== Saccharomyces cerevisiae TRM8 tRNA (guanine-N(7)-)-methyltransferase [Q12009] ==

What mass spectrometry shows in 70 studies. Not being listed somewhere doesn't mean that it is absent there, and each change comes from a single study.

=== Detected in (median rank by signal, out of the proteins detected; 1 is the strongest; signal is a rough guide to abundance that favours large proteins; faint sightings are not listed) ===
* cultured cells	no. 1100 of 3300 (70 studies, middle half 860 to 1300)

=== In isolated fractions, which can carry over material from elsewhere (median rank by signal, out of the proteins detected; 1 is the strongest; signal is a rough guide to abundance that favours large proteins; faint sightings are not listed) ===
* cultured cells, cytosol	no. 750 of 2600 (1 study)

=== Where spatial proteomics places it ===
* nucleus	yeast cells

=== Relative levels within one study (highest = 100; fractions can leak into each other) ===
* fractions of cultured cells: whole 100, ER membranes, Rtn1 immunoisolation 41, crude membranes 21, carbonate-washed membranes 3
* fractions of cultured cells: cytosol 100, 3,000 g pellet 28, 1,000 g pellet 23, 12,000 g pellet 18, down to 78,000 g pellet 2

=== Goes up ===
* 2 h recovery vs YPE growth, wild type — Saccharomyces cerevisiae cells — 1.7x (n=3)

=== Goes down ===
* tunicamycin (4 h) vs untreated — wild-type Saccharomyces cerevisiae cells grown in SCD medium — 1.8x (n=4)
* tunicamycin (4 h) vs untreated, in rpn4 deletion cells — wild-type Saccharomyces cerevisiae cells grown in SCD medium — 1.6x (n=4)
* 42 °C for 30 min then recovery at 25 °C vs 25 °C — soluble fraction of Saccharomyces cerevisiae cultures — 1.6x (n=3)
* nitrogen limitation (C/N 30) vs carbon limitation — Saccharomyces cerevisiae chemostat cultures at dilution rate 0.2 per hour — 1.4x (n=2)
* nitrogen limitation (C/N 50) vs carbon limitation — Saccharomyces cerevisiae chemostat cultures at dilution rate 0.2 per hour — 1.5x (n=2)
* 10 mM 3-AT (15 min) vs untreated, monosome fraction — sucrose gradient fractions of formaldehyde-crosslinked cytoplasmic extracts from Saccharomyces cerevisiae BY4741 cells — 2.3x (n=4)
* ethanol vs glucose as carbon source, wild type — Saccharomyces cerevisiae cells — 1.7x (n=4)

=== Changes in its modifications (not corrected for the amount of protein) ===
* S7 phosphorylation (Q12009): rapamycin for 1 h vs untreated, in npr1 deletion cells — Saccharomyces cerevisiae cells grown in synthetic dextrose complete medium — 1.7x lower (n=3)